Pseudomonas aeruginosa narH, Respiratory nitrate reductase beta chain

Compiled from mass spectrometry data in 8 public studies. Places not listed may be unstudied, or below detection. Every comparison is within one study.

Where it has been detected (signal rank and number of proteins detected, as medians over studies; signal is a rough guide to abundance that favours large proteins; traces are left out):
• cultured cells (Pseudomonas aeruginosa with Pseudomonas phage WCHPA-P1) — #240 of 3400 (1 study)
• cultured cells — #1100 of 2900 (6 studies, 86 to 1700)
• cultured cells (Pseudomonas aeruginosa with Pseudomonas phage phiKZ) — #1900 of 3300 (1 study)

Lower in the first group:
• nutrient-replete growth vs 48 h nitrogen starvation — Pseudomonas aeruginosa UCBPP-PA14 cells in MOPS minimal medium — 4.4x (n=4)